**SMAD3, Mothers against decapentaplegic homolog in Equus caballus**

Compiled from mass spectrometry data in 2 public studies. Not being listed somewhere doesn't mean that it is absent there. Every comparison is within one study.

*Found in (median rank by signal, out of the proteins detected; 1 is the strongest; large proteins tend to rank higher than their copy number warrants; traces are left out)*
* articular cartilage [rank 1400 of 3000 (1 study)]
* superficial digital flexor tendon [rank 2900 of 4600 (1 study)]
* deep digital flexor tendon [rank 2700 of 3900 (1 study)]